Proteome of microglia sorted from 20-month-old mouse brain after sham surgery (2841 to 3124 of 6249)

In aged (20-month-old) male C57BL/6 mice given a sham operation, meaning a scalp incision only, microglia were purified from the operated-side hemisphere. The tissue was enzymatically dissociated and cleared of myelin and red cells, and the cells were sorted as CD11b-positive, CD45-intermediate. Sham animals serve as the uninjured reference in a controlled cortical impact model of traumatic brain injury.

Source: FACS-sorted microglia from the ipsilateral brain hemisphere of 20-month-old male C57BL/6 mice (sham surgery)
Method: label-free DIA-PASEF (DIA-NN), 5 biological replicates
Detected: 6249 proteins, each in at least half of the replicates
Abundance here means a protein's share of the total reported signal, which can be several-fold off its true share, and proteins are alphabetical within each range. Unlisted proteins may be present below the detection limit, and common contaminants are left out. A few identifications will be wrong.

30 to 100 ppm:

| symbol | description |
| --- | --- |
| 5031439G07Rik | RIKEN cDNA 5031439G07 gene |
| Aaas | Aladin |
| Abcb1a | ATP-dependent translocase ABCB1 |
| Acot7 | Cytosolic acyl coenzyme A thioester hydrolase |
| Adam10 | Disintegrin and metalloproteinase domain-containing protein 10 |
| Adap2 | Arf-GAP with dual PH domain-containing protein 2 |
| Adissp | Adipose-secreted signaling protein |
| Ago1 | Protein argonaute-1 |
| Akap10 | A-kinase anchor protein 10, mitochondrial |
| Akr1e2 | 1,5-anhydro-D-fructose reductase |
| Aldh16a1 | Aldehyde dehydrogenase family 16 member A1 |
| Aldh1l1 | Cytosolic 10-formyltetrahydrofolate dehydrogenase |
| Amdhd2 | N-acetylglucosamine-6-phosphate deacetylase |
| Ano6 | Anoctamin-6 |
| Appl2 | DCC-interacting protein 13-beta |
| Arih1 | E3 ubiquitin-protein ligase ARIH1 |
| Arpc1a | Actin-related protein 2/3 complex subunit 1A |
| Arpp19 | cAMP-regulated phosphoprotein 19 |
| Atp4a | Potassium-transporting ATPase alpha chain 1 |
| Bach1 | Transcription regulator protein BACH1 |
| Bap1 | Ubiquitin carboxyl-terminal hydrolase BAP1 |
| Bccip | BRCA2 and CDKN1A-interacting protein |
| Bckdk | Branched-chain alpha-ketoacid dehydrogenase kinase |
| Bicd2 | Protein bicaudal D homolog 2 |
| Borcs7 | BLOC-1-related complex subunit 7 |
| Bsg | Basigin |
| Calb2 | Calretinin |
| Cask | Peripheral plasma membrane protein CASK |
| Ccdc127 | Coiled-coil domain-containing protein 127 |
| Ccdc134 | Coiled-coil domain-containing protein 134 |
| Ccdc25 | Coiled-coil domain-containing protein 25 |
| Ccdc86 | Coiled-coil domain-containing protein 86 |
| Cd63 | CD63 antigen |
| Cdc26 | Anaphase-promoting complex subunit CDC26 |
| Cdc40 | Pre-mRNA-processing factor 17 |
| Cdk19 | Cyclin-dependent kinase 19 |
| Cdk5 | Cyclin-dependent kinase 5 |
| Cdkn2c | Cyclin-dependent kinase 4 inhibitor C |
| Chil3 | Chitinase-like protein 3 |
| Chmp6 | Charged multivesicular body protein 6 |
| Chp1 | Calcineurin B homologous protein 1 |
| Chrac1 | Chromatin accessibility complex protein 1 |
| Clcc1 | Chloride channel CLIC-like protein 1 |
| Clec7a | C-type lectin domain family 7 member A |
| Clptm1 | Putative lipid scramblase CLPTM1 |
| Clybl | Citramalyl-CoA lyase, mitochondrial |
| Cnot1 | CCR4-NOT transcription complex subunit 1 |
| Cnot9 | CCR4-NOT transcription complex subunit 9 |
| Crebbp | Histone lysine acetyltransferase CREBBP |
| Crip2 | Cysteine-rich protein 2 |
| Crnkl1 | Crooked neck-like protein 1 |
| Ctdp1 | RNA polymerase II subunit A C-terminal domain phosphatase |
| Cul3 | Cullin-3 |
| Cwc27 | Spliceosome-associated protein CWC27 homolog |
| Dab2 | Disabled homolog 2 |
| Daglb | Diacylglycerol lipase-beta |
| Dapp1 | Dual adapter for phosphotyrosine and 3-phosphotyrosine and 3-phosphoinositide |
| Dctn4 | Dynactin subunit 4 |
| Dcun1d5 | DCN1-like protein 5 |
| Ddx3y | ATP-dependent RNA helicase DDX3Y |
| Dera | Deoxyribose-phosphate aldolase |
| Derpc | Decreased expression in renal and prostate cancer protein |
| Dis3l2 | DIS3-like exonuclease 2 |
| Dmap1 | DNA methyltransferase 1-associated protein 1 |
| Dnajc13 | DnaJ heat shock protein family (Hsp40) member C13 |
| Dnajc24 | DnaJ homolog subfamily C member 24 |
| Dnttip1 | Deoxynucleotidyltransferase terminal-interacting protein 1 |
| Dpm3 | Dolichol-phosphate mannosyltransferase subunit 3 |
| Echdc1 | Ethylmalonyl-CoA decarboxylase |
| Eed | Polycomb protein EED |
| Eif2a | Eukaryotic translation initiation factor 2A |
| Eif4g3 | Eukaryotic translation initiation factor 4 gamma 3 |
| Elp3 | Elongator complex protein 3 |
| Emc10 | ER membrane protein complex subunit 10 |
| Emc4 | ER membrane protein complex subunit 4 |
| Ero1a | ERO1-like protein alpha |
| Exoc8 | Exocyst complex component 8 |
| Exog | Nuclease EXOG, mitochondrial |
| Faf1 | FAS-associated factor 1 |
| FAM120A | Constitutive coactivator of PPAR-gamma-like protein 1 |
| Fam98a | Protein FAM98A |
| Fbxo2 | F-box only protein 2 |
| Fbxo22 | F-box only protein 22 |
| Fbxo6 | F-box only protein 6 |
| Fcho2 | F-BAR domain only protein 2 |
| Fdx1 | Adrenodoxin, mitochondrial |
| Fgd3 | FYVE, RhoGEF and PH domain-containing protein 3 |
| Fgf2 | Fibroblast growth factor 2 |
| Fkbp9 | Peptidyl-prolyl cis-trans isomerase FKBP9 |
| Fnbp4 | Formin-binding protein 4 |
| Galnt1 | Polypeptide N-acetylgalactosaminyltransferase 1 |
| Gbe1 | 1,4-alpha-glucan-branching enzyme |
| Ggh | Gamma-glutamyl hydrolase |
| Gm56451 | Predicted gene, 56451 |
| Gmds | GDP-mannose 4,6 dehydratase |
| Gmeb2 | Glucocorticoid modulatory element-binding protein 2 |
| Gmppa | Mannose-1-phosphate guanylyltransferase regulatory subunit alpha |
| Golga3 | Golgin subfamily A member 3 |
| Golga4 | Golgin subfamily A member 4 |
| Gpatch8 | G patch domain-containing protein 8 |
| Gpr107 | Protein GPR107 |
| Grhpr | Glyoxylate reductase/hydroxypyruvate reductase |
| Gtf2f1 | General transcription factor IIF subunit 1 |
| H2-Ab1 | H-2 class II histocompatibility antigen, A beta chain |
| H2-K1 | H-2 class I histocompatibility antigen, K-B alpha chain |
| H6pd | GDH/6PGL endoplasmic bifunctional protein |
| Hacd3 | Very-long-chain (3R)-3-hydroxyacyl-CoA dehydratase 3 |
| Hdac3 | Histone deacetylase 3 |
| Hint3 | Adenosine 5'-monophosphoramidase HINT3 |
| Hkdc1 | Hexokinase HKDC1 |
| Hps1 | BLOC-3 complex member HPS1 |
| Hsdl2 | Hydroxysteroid dehydrogenase-like protein 2 |
| Htatsf1 | 17S U2 SnRNP complex component HTATSF1 |
| Idi1 | Isopentenyl-diphosphate Delta-isomerase 1 |
| Igtp | Immunity-related GTPase family M protein 3 |
| Ikbkg | NF-kappa-B essential modulator |
| Il13ra1 | Interleukin-13 receptor subunit alpha-1 |
| Imp3 | U3 small nucleolar ribonucleoprotein protein IMP3 |
| IntS13 | Integrator complex subunit 13 |
| Irak4 | Interleukin-1 receptor-associated kinase 4 |
| Itgb3 | Integrin beta-3 |
| Jund | Transcription factor JunD |
| Kdm1a | Lysine-specific histone demethylase 1A |
| Kdm6a | Lysine-specific demethylase 6A |
| Kif13b | Kinesin family member 13B |
| Kif1b | Kinesin-like protein KIF1B |
| Klf3 | Krueppel-like factor 3 |
| Kras | GTPase KRas |
| Larp4 | La-related protein 4 |
| Larp4b | La-related protein 4B |
| Las1l | Ribosomal biogenesis protein LAS1L |
| Lemd2 | LEM domain-containing protein 2 |
| Lman2l | VIP36-like protein |
| Lnpk | Endoplasmic reticulum junction formation protein lunapark |
| Lrch4 | Leucine-rich repeat and calponin homology domain-containing protein 4 |
| Lrmda | Leucine-rich melanocyte differentiation-associated protein |
| Ltc4s | Leukotriene C4 synthase |
| Luc7l | Putative RNA-binding protein Luc7-like 1 |
| Manba | Beta-mannosidase |
| Map1a | Microtubule-associated protein 1A |
| Map2k6 | Dual specificity mitogen-activated protein kinase kinase 6 |
| Mcat | Malonyl-CoA-acyl carrier protein transacylase, mitochondrial |
| Mcee | Methylmalonyl-CoA epimerase, mitochondrial |
| Mcm3 | DNA replication licensing factor MCM3 |
| Mcm3ap | Germinal-center associated nuclear protein |
| Mcm7 | DNA replication licensing factor MCM7 |
| Med4 | Mediator of RNA polymerase II transcription subunit 4 |
| Mical1 | [F-actin]-monooxygenase MICAL1 |
| Mmgt1 | ER membrane protein complex subunit 5 |
| Mob4 | MOB-like protein phocein |
| Mog | Myelin-oligodendrocyte glycoprotein |
| Mospd2 | Motile sperm domain-containing protein 2 |
| Mpc1 | Mitochondrial pyruvate carrier 1 |
| Mrpl28 | Large ribosomal subunit protein bL28m |
| Mrpl41 | Large ribosomal subunit protein mL41 |
| Mrpl58 | Large ribosomal subunit protein mL62 |
| Mrto4 | mRNA turnover protein 4 homolog |
| Mta1 | Metastasis-associated protein MTA1 |
| Mtch1 | Mitochondrial carrier homolog 1 |
| Mvb12a | Multivesicular body subunit 12A |
| Naalad2 | N-acetylated-alpha-linked acidic dipeptidase 2 |
| Ncoa6 | Nuclear receptor coactivator 6 |
| Ndufaf3 | NADH dehydrogenase [ubiquinone] 1 alpha subcomplex assembly factor 3 |
| Ndufaf7 | Protein arginine methyltransferase NDUFAF7, mitochondrial |
| Nid1 | Nidogen-1 |
| Nip7 | 60S ribosome subunit biogenesis protein NIP7 homolog |
| Nob1 | RNA-binding protein NOB1 |
| Nudt14 | Uridine diphosphate glucose pyrophosphatase NUDT14 |
| Nudt9 | ADP-ribose pyrophosphatase, mitochondrial |
| Olfml3 | Olfactomedin-like protein 3 |
| Oxsm | 3-oxoacyl-[acyl-carrier-protein] synthase, mitochondrial |
| P33monox | Putative monooxygenase p33MONOX |
| P3h2 | Prolyl 3-hydroxylase 2 |
| Pacc1 | Proton-activated chloride channel |
| Pcbd2 | Pterin-4-alpha-carbinolamine dehydratase 2 |
| Pcif1 | mRNA (2'-O-methyladenosine-N(6)-)-methyltransferase |
| Pcyox1l | Prenylcysteine oxidase 1-like |
| Pde12 | 2',5'-phosphodiesterase 12 |
| Pfkm | ATP-dependent 6-phosphofructokinase, muscle type |
| Pik3c3 | Phosphatidylinositol 3-kinase catalytic subunit type 3 |
| Pip4k2c | Phosphatidylinositol 5-phosphate 4-kinase type-2 gamma |
| Pla2g4a | Cytosolic phospholipase A2 |
| Plekho2 | Pleckstrin homology domain-containing family O member 2 |
| Pnpla7 | Patatin-like phospholipase domain-containing protein 7 |
| Poglut3 | Protein O-glucosyltransferase 3 |
| Polb | DNA polymerase beta |
| Poldip2 | Polymerase delta-interacting protein 2 |
| Polr2i | DNA-directed RNA polymerase II subunit RPB9 |
| Polr3f | DNA-directed RNA polymerase III subunit RPC6 |
| Ppp1r10 | Serine/threonine-protein phosphatase 1 regulatory subunit 10 |
| Prcp | Lysosomal Pro-X carboxypeptidase |
| Prdm2 | PR domain zinc finger protein 2 |
| Prkcg | Protein kinase C gamma type |
| Prpf38a | Pre-mRNA-splicing factor 38A |
| Ptpre | Receptor-type tyrosine-protein phosphatase epsilon |
| Q8K039 | Uncharacterized protein KIAA1143 homolog |
| Rab11fip5 | Rab11 family-interacting protein 5 |
| Rab3a | Ras-related protein Rab-3A |
| Rasa4 | Ras GTPase-activating protein 4 |
| Rcor3 | REST corepressor 3 |
| Rmnd5a | E3 ubiquitin-protein ligase RMND5A |
| Rock1 | Rho-associated protein kinase 1 |
| Rpa1 | Replication protein A 70 kDa DNA-binding subunit |
| Rps6kb2 | Ribosomal protein S6 kinase beta-2 |
| Rsrc2 | Arginine/serine-rich coiled-coil protein 2 |
| Rufy3 | Protein RUFY3 |
| Rwdd4 | RWD domain-containing protein 4 |
| Scamp1 | Secretory carrier-associated membrane protein 1 |
| Scamp5 | Secretory carrier-associated membrane protein 5 |
| Scpep1 | Retinoid-inducible serine carboxypeptidase |
| Sec62 | Translocation protein SEC62 |
| Secisbp2 | Selenocysteine insertion sequence-binding protein 2 |
| Sephs2 | Selenide, water dikinase 2 |
| Septin6 | Septin-6 |
| Setd7 | Histone-lysine N-methyltransferase SETD7 |
| Sfswap | Splicing factor, suppressor of white-apricot homolog |
| Sipa1l2 | Signal-induced proliferation-associated 1-like protein 2 |
| Slc1a3 | Excitatory amino acid transporter 1 |
| Slirp | SRA stem-loop-interacting RNA-binding protein, mitochondrial |
| Smim8 | Small integral membrane protein 8 |
| Smpd4 | Sphingomyelin phosphodiesterase 4 |
| Sp110 | Sp110 nuclear body protein |
| Sp2 | Transcription factor Sp2 |
| Spag9 | C-Jun-amino-terminal kinase-interacting protein 4 |
| Spart | Spartin |
| Spast | Spastin |
| Spg21 | Maspardin |
| Spryd4 | SPRY domain-containing protein 4 |
| Srcap | Snf2-related CREBBP activator protein |
| Ssu72 | RNA polymerase II subunit A C-terminal domain phosphatase SSU72 |
| Stat3 | Signal transducer and activator of transcription 3 |
| Stat5b | Signal transducer and activator of transcription 5B |
| Stx6 | Syntaxin-6 |
| Svip | Small VCP/p97-interacting protein |
| Syf2 | Pre-mRNA-splicing factor SYF2 |
| Syn1 | Synapsin-1 |
| Synj1 | Synaptojanin-1 |
| Taf7 | Transcription initiation factor TFIID subunit 7 |
| Tbc1d22a | TBC1 domain family member 22A |
| Ten1 | CST complex subunit TEN1 |
| Terf1 | Telomeric repeat-binding factor 1 |
| Tex264 | Testis-expressed protein 264 homolog |
| Timm44 | Mitochondrial import inner membrane translocase subunit TIM44 |
| Timm9 | Mitochondrial import inner membrane translocase subunit Tim9 |
| Tlr7 | Toll-like receptor 7 |
| Tmcc3 | Transmembrane and coiled-coil domain protein 3 |
| Tmem192 | Transmembrane protein 192 |
| Tmem33 | Transmembrane protein 33 |
| Tmem87a | Transmembrane protein 87A |
| Tmem9b | Transmembrane protein 9B |
| Tmf1 | TATA element modulatory factor |
| Tns1 | Tensin-1 |
| Tox4 | TOX high mobility group box family member 4 |
| Trappc2l | Trafficking protein particle complex subunit 2-like protein |
| Trim14 | Tripartite motif-containing protein 14 |
| Trim2 | Tripartite motif-containing protein 2 |
| Trip12 | E3 ubiquitin-protein ligase TRIP12 |
| Trmt6 | tRNA (adenine(58)-N(1))-methyltransferase non-catalytic subunit TRM6 |
| Trmt61a | tRNA (adenine(58)-N(1))-methyltransferase catalytic subunit TRMT61A |
| Txn2 | Thioredoxin, mitochondrial |
| Ubfd1 | Ubiquitin domain-containing protein UBFD1 |
| Ubl3 | Ubiquitin-like protein 3 |
| Ubl4a | Ubiquitin-like protein 4A |
| Ubr4 | E3 ubiquitin-protein ligase UBR4 |
| Uimc1 | BRCA1-A complex subunit RAP80 |
| Uqcc2 | Ubiquinol-cytochrome c reductase complex assembly factor 2 |
| Usp10 | Ubiquitin carboxyl-terminal hydrolase 10 |
| Vezf1 | Vascular endothelial zinc finger 1 |
| Vmp1 | Vacuole membrane protein 1 |
| Vps13c | Intermembrane lipid transfer protein VPS13C |
| Vps26c | Vacuolar protein sorting-associated protein 26C |
| Vps35l | VPS35 endosomal protein-sorting factor-like |
| Vps39 | Vam6/Vps39-like protein |
| Vps41 | Vacuolar protein sorting-associated protein 41 homolog |
| Vps45 | Vacuolar protein sorting-associated protein 45 |
| Vps52 | Vacuolar protein sorting-associated protein 52 homolog |
| Vps72 | Vacuolar protein sorting-associated protein 72 homolog |
| Vsnl1 | Visinin-like protein 1 |
| Washc4 | WASH complex subunit 4 |
| Wdfy4 | WD repeat- and FYVE domain-containing protein 4 |
| Wdr33 | pre-mRNA 3' end processing protein WDR33 |
| Xylb | Xylulose kinase |
| Yipf4 | Protein YIPF4 |
| Znf652 | Zinc finger protein 652 |